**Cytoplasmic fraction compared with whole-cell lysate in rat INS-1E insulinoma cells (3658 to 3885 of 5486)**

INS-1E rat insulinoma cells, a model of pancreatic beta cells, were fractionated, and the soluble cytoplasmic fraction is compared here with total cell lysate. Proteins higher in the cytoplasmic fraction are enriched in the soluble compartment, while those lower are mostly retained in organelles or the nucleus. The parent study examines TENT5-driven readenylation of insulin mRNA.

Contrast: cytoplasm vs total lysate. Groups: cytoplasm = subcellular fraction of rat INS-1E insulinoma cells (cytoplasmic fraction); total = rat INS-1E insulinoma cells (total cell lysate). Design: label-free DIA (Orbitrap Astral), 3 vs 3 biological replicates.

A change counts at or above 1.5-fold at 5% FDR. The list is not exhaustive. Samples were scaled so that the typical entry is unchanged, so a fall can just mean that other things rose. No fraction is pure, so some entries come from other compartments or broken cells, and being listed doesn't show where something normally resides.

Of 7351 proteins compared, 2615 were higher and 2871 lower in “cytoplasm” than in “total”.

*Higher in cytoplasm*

| gene | protein id | protein name | fold | consistent replicates |
| --- | --- | --- | --- | --- |
| Mvb12a | Q6P777 | Multivesicular body subunit 12A | 1.9-fold | 3/3 |
| Herc3 | D3ZPP6 | HECT and RLD domain containing E3 ubiquitin protein ligase 3 | 1.9-fold | 3/3 |
| Gpn2 | D4A7C0 | GPN-loop GTPase 2 | 1.9-fold | 3/3 |
| Osbpl1a | Q8K4M9 | Oxysterol-binding protein-related protein 1 | 1.9-fold | 3/3 |
| Cyth3 | A0ABK0LQI0 | Cytohesin 3 | 1.9-fold | 3/3 |
| Pter | Q63530 | N-acetyltaurine hydrolase | 1.9-fold | 3/3 |
| Deptor | A0A8I6AIZ7 | DEP domain containing MTOR-interacting protein | 1.9-fold | 3/3 |
| Otud7b | A0ABK0LLW9 | ubiquitinyl hydrolase 1 | 1.9-fold | 3/3 |
| Rdx | A0A0G2K095 | Radixin | 1.9-fold | 3/3 |
| Stat5b | A0A0G2JSR4 | Signal transducer and activator of transcription | 1.9-fold | 3/3 |
| Stat5a | G3V8K7 | Signal transducer and activator of transcription | 1.9-fold | 3/3 |
| Camkk2 | O88831 | Calcium/calmodulin-dependent protein kinase kinase 2 | 1.9-fold | 3/3 |
| Psmd3 | A6HIT6 | 26S proteasome non-ATPase regulatory subunit 3 | 1.9-fold | 3/3 |
| Cab39 | D3ZJ77 | Calcium binding protein 39 | 1.9-fold | 3/3 |
| Rab3il1 | A0A8I6ATQ8 | RAB3A interacting protein-like 1 | 1.9-fold | 3/3 |
| Prep | O70196 | Prolyl endopeptidase | 1.9-fold | 3/3 |
| Zer1 | A0A8I6AWN9 | Zyg-11 related, cell cycle regulator | 1.9-fold | 3/3 |
| Kyat1 | Q08415 | Kynurenine--oxoglutarate transaminase 1 | 1.9-fold | 3/3 |
| Aar2 | A0A0G2K0P7 | Protein AAR2 homolog | 1.9-fold | 3/3 |
| Dhps | Q6AY53 | Deoxyhypusine synthase | 1.9-fold | 3/3 |
| Psmd12 | Q5XIC6 | 26S proteasome non-ATPase regulatory subunit 12 | 1.9-fold | 3/3 |
| Gbp7 | D3ZV82 | Guanylate binding protein 7 | 1.9-fold | 3/3 |
| Btbd9 | Q5PQR3 | BTB/POZ domain-containing protein 9 | 1.9-fold | 3/3 |
| C13h2orf76 | A0ABK0LT92 | Similar to chromosome 2 open reading frame 76 | 1.9-fold | 3/3 |
| Carm1 | Q4AE70 | Histone-arginine methyltransferase CARM1 | 1.9-fold | 3/3 |
| Pdcl | Q63737 | Phosducin-like protein | 1.9-fold | 3/3 |
| Metap2 | A0A8I6A902 | Methionine aminopeptidase 2 | 1.9-fold | 3/3 |
| Diras2 | A0A8I5ZKR8 | DIRAS family GTPase 2 | 1.9-fold | 3/3 |
| Socs4 | A6KE42 | Suppressor of cytokine signaling 4 | 1.9-fold | 3/3 |
| Ehd4 | Q8R3Z7 | EH-domain containing 4 | 1.9-fold | 3/3 |
| Nkiras1 | A0A8I6APQ3 | NFKB inhibitor interacting Ras-like 1 | 1.9-fold | 3/3 |
| Custos | Q5I034 | Protein CUSTOS | 1.9-fold | 3/3 |
| Nfkbie | Q6P780 | NF-kappa-B inhibitor epsilon | 1.9-fold | 3/3 |
| Iqgap2 | A0A8I6AM38 | IQ motif containing GTPase activating protein 2 | 1.9-fold | 3/3 |
| Mocs2 | Q6AY59 | Molybdopterin synthase catalytic subunit | 1.9-fold | 3/3 |
| Farsa | Q505J8 | Phenylalanine--tRNA ligase alpha subunit | 1.9-fold | 3/3 |
| Rnf31 | E9PU29 | RBR-type E3 ubiquitin transferase | 1.9-fold | 3/3 |
| Tango6 | A0ABK0LEU6 | Transport and golgi organization 6 homolog | 1.9-fold | 3/3 |
| Fbxo3 | D4ABP9 | F-box only protein 3 | 1.9-fold | 3/3 |
| Nphp3 | D4A1W7 | Nephrocystin-3 | 1.9-fold | 3/3 |
| Capsl | A0A8I6GHT1 | Calcyphosine-like | 1.9-fold | 3/3 |
| Eif4a2 | Q5RKI1 | Eukaryotic initiation factor 4A-II | 1.9-fold | 3/3 |
| Ccdc88c | A0A8I5ZTX2 | Coiled-coil domain containing 88C | 1.9-fold | 3/3 |
| Cyfip2 | D3ZX82 | Cytoplasmic FMR1-interacting protein | 1.9-fold | 3/3 |
| Asnsd1 | D3ZWR3 | Asparagine synthetase domain-containing protein 1 | 1.9-fold | 3/3 |
| Fam216a | Q5U1Y9 | Protein FAM216A | 1.9-fold | 3/3 |
| Nckipsd | D3ZWX4 | NCK interacting protein with SH3 domain | 1.9-fold | 3/3 |
| Trmt1 | A0ABK0LJJ9 | tRNA (guanine(26)-N(2))-dimethyltransferase | 1.9-fold | 3/3 |
| Pcmtd1 | D4A629 | Protein-L-isoaspartate O-methyltransferase domain-containing protein 1 | 1.9-fold | 3/3 |
| Akap13 | F1M3G7 | A-kinase anchor protein 13 | 1.9-fold | 3/3 |
| Snx24 | Q5U2S5 | Sorting nexin-24 | 1.9-fold | 3/3 |
| Yod1 | Q32Q05 | Ubiquitin thioesterase OTU1 | 1.9-fold | 3/3 |
| Tyw5 | D3ZY75 | tRNA-yW synthesizing protein 5 | 1.9-fold | 3/3 |
| Ado | A0A8I5ZWY4 | 2-aminoethanethiol dioxygenase | 1.9-fold | 3/3 |
| Gstz1 | P57113 | Maleylacetoacetate isomerase | 1.9-fold | 3/3 |
| Ptpn3 | A0A096MJT2 | Tyrosine-protein phosphatase non-receptor type | 1.9-fold | 3/3 |
| Ube2v2 | Q7M767 | Ubiquitin-conjugating enzyme E2 variant 2 | 1.9-fold | 3/3 |
| Myh14 | A0ABK0M939 | Myosin heavy chain 14 | 1.9-fold | 3/3 |
| Lipe | P15304 | Hormone-sensitive lipase | 1.9-fold | 3/3 |
| Ap4s1 | A0ABK0L1N1 | AP complex subunit sigma | 1.9-fold | 3/3 |
| Plin3 | A0A8I6A147 | Perilipin | 1.9-fold | 3/3 |
| Phkg2 | P31325 | Phosphorylase b kinase gamma catalytic chain, liver/testis isoform | 1.9-fold | 3/3 |
| Gpcpd1 | Q80VJ4 | Glycerophosphocholine phosphodiesterase GPCPD1 | 1.9-fold | 3/3 |
| Aamp | A0ABK0LYE5 | Angio-associated, migratory cell protein | 1.9-fold | 3/3 |
| Il18 | P97636 | Interleukin-18 | 1.9-fold | 3/3 |
| Tbc1d22b | A6JJV3 | TBC domain-containing protein | 1.9-fold | 3/3 |
| Zfyve28 | A0A8I5ZMR3 | Lateral signaling target protein 2 homolog | 1.9-fold | 3/3 |
| Capns1 | Q64537 | Calpain small subunit 1 | 1.9-fold | 3/3 |
| Ccnd3 | Q5U321 | G1/S-specific cyclin-D3 | 1.9-fold | 3/3 |
| Pim2 | F1M419 | non-specific serine/threonine protein kinase | 1.9-fold | 3/3 |
| Pank1 | A0A8I5ZUU2 | pantothenate kinase | 1.9-fold | 3/3 |
| Fbxo4 | D3ZIH4 | F-box only protein 4 | 1.9-fold | 3/3 |
| Tsc22d2 | A0A0G2K4L6 | TSC22 domain family, member 2 | 1.9-fold | 3/3 |
| Hps4 | A0ABK0M6A8 | HPS4, biogenesis of lysosomal organelles complex 3 subunit 2 | 1.9-fold | 3/3 |
| Ankrd10 | A0A8I6AA84 | Ankyrin repeat domain 10 | 1.9-fold | 3/3 |
| Uba2 | F1LS72 | SUMO-activating enzyme subunit 2 | 1.9-fold | 3/3 |
| Pmf1 | D3ZEH8 | Polyamine-modulated factor 1 | 1.9-fold | 3/3 |
| Usp15 | A0A0A0MY07 | Ubiquitin carboxyl-terminal hydrolase | 1.9-fold | 3/3 |
| Abtb2 | A0A0G2JUJ7 | Ankyrin repeat and BTB/POZ domain-containing protein 2 | 1.9-fold | 3/3 |
| Rhpn2 | D4A8N7 | Rhophilin-2 | 1.8-fold | 3/3 |
| Bub1 | D4A5D3 | Mitotic checkpoint serine/threonine-protein kinase BUB1 | 1.8-fold | 3/3 |
| Pank3 | D3ZUQ7 | Pantothenate kinase 3 | 1.8-fold | 3/3 |
| Fbxo44 | D4A6R1 | F-box protein 44 | 1.8-fold | 3/3 |
| Tmem263 | A0A8I6AQR3 | Transmembrane protein 263 | 1.8-fold | 3/3 |
| Tbc1d7 | A0ABK0M1L8 | TBC1 domain family member 7 | 1.8-fold | 3/3 |
| Fbxl17 | A0ABK0KYW3 | F-box and leucine-rich repeat protein 17 | 1.8-fold | 3/3 |
| Sae1 | Q6AXQ0 | SUMO-activating enzyme subunit 1 | 1.8-fold | 3/3 |
| Txnl4b | Q5FVI5 | Thioredoxin-like protein | 1.8-fold | 3/3 |
| Trappc8 | A0A8I6G9Y3 | Trafficking protein particle complex subunit 8 | 1.8-fold | 3/3 |
| Pfas | D4AB17 | Phosphoribosylformylglycinamidine synthase | 1.8-fold | 3/3 |
| Osbpl2 | A0ABZ3NNC2 | Oxysterol-binding protein | 1.8-fold | 3/3 |
| Uba5 | Q5M7A4 | Ubiquitin-like modifier-activating enzyme 5 | 1.8-fold | 3/3 |
| Ankrd13d | D3ZUJ7 | Ankyrin repeat domain 13D | 1.8-fold | 3/3 |
| Dcps | A0A8J8XPQ6 | m7GpppX diphosphatase | 1.8-fold | 3/3 |
| C3h9orf78 | A0A096MJX5 | Similar to human chromosome 9 open reading frame 78 | 1.8-fold | 3/3 |
| Nedd4l | A0A8I6A4L5 | E3 ubiquitin-protein ligase NEDD4-like | 1.8-fold | 3/3 |
| Nme1 | Q05982 | Nucleoside diphosphate kinase A | 1.8-fold | 3/3 |
| Agtpbp1 | A0A0G2JZV3 | Cytosolic carboxypeptidase 1 | 1.8-fold | 3/3 |
| Mib1 | D3ZUV2 | E3 ubiquitin-protein ligase MIB1 | 1.8-fold | 3/3 |
| Trpc4ap | A6KI52 | Transient receptor potential cation channel, subfamily C, member 4 associated protein | 1.8-fold | 3/3 |
| Ppp1r13l | F1LW07 | Protein phosphatase 1, regulatory subunit 13 like | 1.8-fold | 3/3 |
| Kiaa0930 | A0A8L2QM38 | KIAA0930 homolog | 1.8-fold | 3/3 |
| Psmd13 | B0BN93 | 26S proteasome non-ATPase regulatory subunit 13 | 1.8-fold | 3/3 |
| Aox1 | A0A8I5Y9M0 | Aldehyde oxidase 1 | 1.8-fold | 3/3 |
| Nopchap1 | F1M6B3 | NOP protein chaperone 1 | 1.8-fold | 3/3 |
| Atg10 | A0A8I5Y513 | Ubiquitin-like-conjugating enzyme ATG10 | 1.8-fold | 3/3 |
| Cct3 | Q6P502 | T-complex protein 1 subunit gamma | 1.8-fold | 3/3 |
| N4bp1 | D3ZT79 | NEDD4-binding protein 1 | 1.8-fold | 3/3 |
| Guk1 | A0A8I5ZT32 | Guanylate kinase | 1.8-fold | 3/3 |
| Dtnbp1 | Q5M834 | Dysbindin | 1.8-fold | 3/3 |
| Tbc1d32 | D4A050 | Protein broad-minded | 1.8-fold | 3/3 |
| Rel | F1M5R1 | REL proto-oncogene, NF-kB subunit | 1.8-fold | 3/3 |
| Nfkb2 | A6JHL8 | Nuclear factor NF-kappa-B p100 subunit | 1.8-fold | 3/3 |
| Ube3c | D3ZHB7 | Ubiquitin-protein ligase E3C | 1.8-fold | 3/3 |

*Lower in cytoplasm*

| symbol | accession | protein | fold | consistent replicates |
| --- | --- | --- | --- | --- |
| Mcl1 | Q9Z1P3 | Induced myeloid leukemia cell differentiation protein Mcl-1 homolog | 3.2-fold | 3/3 |
| Zfp609 | A0ABK0M575 | Zinc finger protein 609 | 3.2-fold | 3/3 |
| Pcgf5 | B2RZ90 | Polycomb group RING finger protein 5 | 3.2-fold | 3/3 |
| Epb41l4b | B2RYE5 | Band 4.1-like protein 4B | 3.2-fold | 3/3 |
| Reep3 | D4A0H1 | Receptor expression-enhancing protein | 3.2-fold | 3/3 |
| Mrps18c | D4A4V1 | Glycerol-3-phosphate acyltransferase 3 | 3.1-fold | 3/3 |
| Srfbp1 | Q66H19 | Serum response factor-binding protein 1 | 3.1-fold | 2/2 |
| Commd5 | Q9ERR2 | COMM domain-containing protein 5 | 3.1-fold | 3/3 |
| LOC134478825 | A0ABK0LRD5 | Zinc finger protein 780B | 3.1-fold | 3/3 |
| Nsl1 | A0A8I5ZLI9 | NSL1 component of MIS12 kinetochore complex | 3.1-fold | 3/3 |
| LOC103690393 | A0A8I5ZWT4 | Zinc finger protein 431-like | 3.1-fold | 2/2 |
| Esf1 | Q76MT4 | ESF1 homolog | 3.1-fold | 3/3 |
| Maz | A0A8I5YBK6 | MYC associated zinc finger protein | 3.1-fold | 3/3 |
| Slc38a1 | Q9JM15 | Sodium-coupled neutral amino acid symporter 1 | 3.1-fold | 2/2 |
| Usp3 | A0A8I6A351 | Ubiquitin carboxyl-terminal hydrolase | 3.1-fold | 2/2 |
| Sf3a1 | D3ZQM0 | Splicing factor 3A subunit 1 | 3.1-fold | 3/3 |
| Chgb | A0A8L2QFU5 | Secretogranin-1 | 3.1-fold | 3/3 |
| Pi4ka | O08662 | Phosphatidylinositol 4-kinase alpha | 3.1-fold | 3/3 |
| Reep2 | A0A0G2K1L5 | Receptor expression-enhancing protein | 3.1-fold | 3/3 |
| Psd | G3V8J5 | Pleckstrin and Sec7 domain containing | 3.1-fold | 3/3 |
| Fbxo11 | A0A8L2QBJ7 | F-box only protein 11 | 3.1-fold | 3/3 |
| Galc | G3V6H1 | Galactocerebrosidase | 3.1-fold | 2/2 |
| Zbtb1 | A0A8I6G5U4 | Zinc finger and BTB domain containing 1 | 3.1-fold | 2/2 |
| Chlsn | Q5I0E3 | Cholesin | 3.1-fold | 3/3 |
| Creb3 | F7FJV3 | cAMP responsive element binding protein 3 | 3.1-fold | 3/3 |
| Fxr2 | A0A8J8YNR6 | FMR1 autosomal homolog 2 | 3.1-fold | 3/3 |
| Pals2 | A0A8I6GMH8 | Protein associated with LIN7 2, MAGUK p55 family member | 3.1-fold | 3/3 |
| Asb7 | A0A8I5ZQV9 | Ankyrin repeat and SOCS box-containing 7 | 3.1-fold | 3/3 |
| Nifk | Q5RJM0 | MKI67 FHA domain-interacting nucleolar phosphoprotein | 3.1-fold | 3/3 |
| Acvr1 | P80201 | Activin receptor type-1 | 3.1-fold | 2/2 |
| Rbpj | A0ABK0M2A9 | Recombination signal binding protein for immunoglobulin kappa J region | 3.1-fold | 3/3 |
| Kif18b | Q4KLL9 | Kinesin-like protein KIF18B | 3.1-fold | 3/3 |
| Toe1 | A0A0G2JZE8 | Target of EGR1 protein 1 | 3.1-fold | 3/3 |
| Srp68 | A0A8I6G2B2 | Signal recognition particle subunit SRP68 | 3.1-fold | 3/3 |
| Ajm1 | D3ZTF0 | Apical junction component 1 homolog | 3.1-fold | 2/2 |
| Gnl3l | D3ZMZ9 | G protein nucleolar 3 like | 3.1-fold | 3/3 |
| Slco4a1 | Q99N01 | Solute carrier organic anion transporter family member 4A1 | 3.1-fold | 2/2 |
| Cenatac | A0ABK0LI57 | Centrosomal AT-AC splicing factor | 3.1-fold | 2/2 |
| Sap30 | D3ZC08 | Sin3A associated protein 30 | 3.1-fold | 3/3 |
| Cbx6 | E9PT11 | Chromobox 6 | 3.1-fold | 3/3 |
| Abhd5 | Q6QA69 | 1-acylglycerol-3-phosphate O-acyltransferase ABHD5 | 3.1-fold | 3/3 |
| Zfp275 | D3ZRH5 | Zinc finger protein 275 | 3.1-fold | 3/3 |
| Ppa2 | D4A830 | inorganic diphosphatase | 3.1-fold | 3/3 |
| Zfp688 | D3ZAB7 | Zinc finger protein 688 | 3-fold | 3/3 |
| Stk16 | P57760 | Serine/threonine-protein kinase 16 | 3-fold | 2/2 |
| Kctd18 | D4A827 | Potassium channel tetramerization domain containing 18 | 3-fold | 2/2 |
| Rbm47 | Q66H68 | RNA-binding protein 47 | 3-fold | 3/3 |
| Fnbp4 | F1MAK1 | Formin binding protein 4 | 3-fold | 3/3 |
| Nufip2 | A0ABK0LC18 | Nuclear FMR1 interacting protein 2 | 3-fold | 3/3 |
| Cep170 | A0A0G2K315 | Centrosomal protein 170 | 3-fold | 3/3 |
| Kmt2d | A0A0G2JVD6 | Histone-lysine N-methyltransferase 2D | 3-fold | 3/3 |
| Hdac2 | A0ABK0LVE7 | Histone deacetylase 2 | 3-fold | 3/3 |
| Nelfb | D4ACV0 | Negative elongation factor complex member B | 3-fold | 3/3 |
| Mios | D3Z9C0 | Meiosis regulator for oocyte development | 3-fold | 3/3 |
| Taf2 | F1LNY6 | Transcription initiation factor TFIID subunit 2 | 3-fold | 3/3 |
| Fhod3 | A0A1W2Q6D5 | Formin homology 2 domain containing 3 | 3-fold | 3/3 |
| Hmg20a | A0A8I6ATE6 | High mobility group protein 20A | 3-fold | 3/3 |
| C1d | A0ABK0LQL4 | Nuclear nucleic acid-binding protein C1D | 3-fold | 3/3 |
| Top3a | D4A6J4 | DNA topoisomerase | 3-fold | 3/3 |
| Exosc4 | D4A4Y0 | Exosome complex component RRP41 | 3-fold | 3/3 |
| Rpl22l2 | D3ZSF9 | Ribosomal protein L22-like 2 | 3-fold | 3/3 |
| Aopep | P69527 | Aminopeptidase O | 3-fold | 3/3 |
| Topbp1 | A0A8I6GM39 | DNA topoisomerase II binding protein 1 | 3-fold | 2/2 |
| Zc3h7a | D3ZP12 | Zinc finger CCCH type containing 7 A | 3-fold | 3/3 |
| Glis3 | A0ABK0LU03 | GLIS family zinc finger 3 | 3-fold | 3/3 |
| Tenm2 | A0ABK0LT05 | Teneurin transmembrane protein 2 | 3-fold | 2/2 |
| Spin1 | A0A8I6ALN2 | Spindlin-1-like | 3-fold | 3/3 |
| Stambpl1 | A0A8I5ZXJ2 | STAM binding protein-like 1 | 3-fold | 3/3 |
| Scfd2 | Q5U2R9 | Sec1 family domain containing 2 | 3-fold | 3/3 |
| Macroh2a1 | Q02874 | Core histone macro-H2A.1 | 3-fold | 3/3 |
| Gmeb1 | Q9QUZ8 | Glucocorticoid modulatory element-binding protein 1 | 3-fold | 3/3 |
| Map7d2 | A0A8I5ZJE8 | MAP7 domain containing 2 | 2.9-fold | 3/3 |
| Kin | D3ZRI6 | DNA/RNA-binding protein KIN17 | 2.9-fold | 3/3 |
| Vrk3 | A0A8I5ZK62 | Serine/threonine-protein kinase VRK3 | 2.9-fold | 3/3 |
| Hcfc2 | Q5RKG2 | Host cell factor 2 | 2.9-fold | 3/3 |
| Grtp1 | D4A2E4 | ADP-ribosylhydrolase like 1 | 2.9-fold | 3/3 |
| Znf652 | A1L1J6 | Zinc finger protein 652 | 2.9-fold | 3/3 |
| Eml3 | D4A4R1 | Echinoderm microtubule-associated protein-like 3 | 2.9-fold | 3/3 |
| Serac1 | A0A8I6B543 | Protein SERAC1 | 2.9-fold | 3/3 |
| Hnrnpk | A0A8L2QEP8 | Heterogeneous nuclear ribonucleoprotein K | 2.9-fold | 3/3 |
| Taf11l1 | A0A8I6AFP5 | Transcription initiation factor TFIID subunit 11 | 2.9-fold | 2/2 |
| ENSRNOG00000066838 | A0A8I6AEB5 | Uncharacterized protein | 2.9-fold | 3/3 |
| Met | Q2IBC7 | Hepatocyte growth factor receptor | 2.9-fold | 3/3 |
| Srp72 | A0A8I5ZUX3 | Signal recognition particle subunit SRP72 | 2.9-fold | 3/3 |
| Ptprs | Q64605 | Receptor-type tyrosine-protein phosphatase S | 2.9-fold | 2/2 |
| Frg1 | D3ZZK8 | Protein FRG1 | 2.9-fold | 3/3 |
| Rps20 | P60868 | Small ribosomal subunit protein uS10 | 2.9-fold | 3/3 |
| Efr3a | A0ABK0LXL3 | EFR3 homolog A | 2.9-fold | 2/2 |
| Zc3h7b | A0A0G2K214 | Zinc finger CCCH-type containing 7B | 2.9-fold | 3/3 |
| Rpl30 | P62890 | Large ribosomal subunit protein eL30 | 2.9-fold | 3/3 |
| Dhx30 | Q5BJS0 | ATP-dependent RNA helicase DHX30 | 2.9-fold | 3/3 |
| Net1 | A0ABK0L1F0 | Neuroepithelial cell transforming 1 | 2.9-fold | 2/2 |
| Eed | A0A8J8YPE2 | Polycomb protein EED | 2.9-fold | 3/3 |
| Kdm4b | A0A0G2JXG2 | [histone H3]-trimethyl-L-lysine(9) demethylase | 2.9-fold | 3/3 |
| Clip3 | M0R4N9 | CAP-GLY domain containing linker protein 3 | 2.9-fold | 3/3 |
| Fmn2 | A0A8I5ZQT5 | Formin 2 | 2.9-fold | 2/2 |
| Nacc1 | O35260 | Nucleus accumbens-associated protein 1 | 2.9-fold | 3/3 |
| Usp20 | A0A8I6AC85 | Ubiquitin carboxyl-terminal hydrolase | 2.9-fold | 3/3 |
| Sgf29 | P0C606 | SAGA-associated factor 29 | 2.9-fold | 3/3 |
| Rbm3 | G3V6P6 | RNA-binding protein 3 | 2.9-fold | 3/3 |
| Prps1 | P60892 | Ribose-phosphate pyrophosphokinase 1 | 2.9-fold | 3/3 |
| Polr1a | G3V7B7 | DNA-directed RNA polymerase subunit | 2.9-fold | 3/3 |
| Cpsf3 | A0A8I6AQC0 | Cleavage and polyadenylation specificity factor subunit 3 | 2.9-fold | 3/3 |
| Sf3a2 | Q6AXT8 | Splicing factor 3A subunit 2 | 2.9-fold | 3/3 |
| Ankrd27 | A0A8I5ZNY3 | Ankyrin repeat domain 27 | 2.9-fold | 3/3 |
| Ect2 | D3ZUD0 | Protein ECT2 | 2.9-fold | 3/3 |
| Parp2 | A0ABK0L6J2 | Poly [ADP-ribose] polymerase | 2.9-fold | 3/3 |
| Stk11ip | A0A0G2K9H2 | Serine/threonine-protein kinase 11-interacting protein | 2.9-fold | 2/2 |
| Isl1 | P61374 | Insulin gene enhancer protein ISL-1 | 2.9-fold | 3/3 |
| Copb1 | P23514 | Coatomer subunit beta | 2.9-fold | 3/3 |
| Fibp | A0A8J8Y8E0 | FGF1 intracellular binding protein | 2.9-fold | 3/3 |
| Ufsp2 | Q5XIB4 | Ufm1-specific protease 2 | 2.9-fold | 3/3 |
| Lrrc1 | G3V6R4 | Leucine-rich repeat-containing protein 1 | 2.8-fold | 3/3 |
| Rpl35al10 | A0A8I6GLI9 | Large ribosomal subunit protein eL33 | 2.8-fold | 3/3 |